Transcription termination factor Rho (rho) in Pseudomonas aeruginosa

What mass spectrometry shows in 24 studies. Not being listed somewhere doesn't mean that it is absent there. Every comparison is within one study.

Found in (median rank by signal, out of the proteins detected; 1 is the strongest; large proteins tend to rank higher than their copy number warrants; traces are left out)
cultured cells (Pseudomonas aeruginosa with Pseudomonas phage WCHPA-P1)  no. 60 of 3400 (1 study)
cultured cells (Pseudomonas aeruginosa with Pseudomonas phage phiKZ)  no. 150 of 3000 (2 studies, 120 to 170)
cultured cells  no. 230 of 2500 (18 studies, middle half 150 to 290)
intracellular in epithelial cells (Pseudomonas aeruginosa with Homo sapiens)  no. 420 of 4200 (1 study)
cultured cells (Pseudomonas aeruginosa with Achromobacter xylosoxidans)  no. 220 of 840 (1 study)
pellicle biofilm  no. 1000 of 1800 (1 study)

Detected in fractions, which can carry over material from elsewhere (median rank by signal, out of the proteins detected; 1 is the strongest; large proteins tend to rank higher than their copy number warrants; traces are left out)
cultured cells, cell surface  no. 74 of 930 (1 study)
cultured cells, extracellular vesicles  no. 180 of 1800 (1 study)
cultured cells, soluble fraction  no. 210 of 2200 (1 study)
cultured cells, culture medium  no. 93 of 350 (1 study)
cultured cells, membranes  no. 430 of 3600 (1 study)
cultured cells, polyphosphate granule-enriched pellet  no. 200 of 720 (1 study)

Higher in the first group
Pseudomonas aeruginosa UCBPP-PA14 cells in MOPS minimal medium | nutrient-replete growth vs 48 h nitrogen starvation | 1.7× (n=4)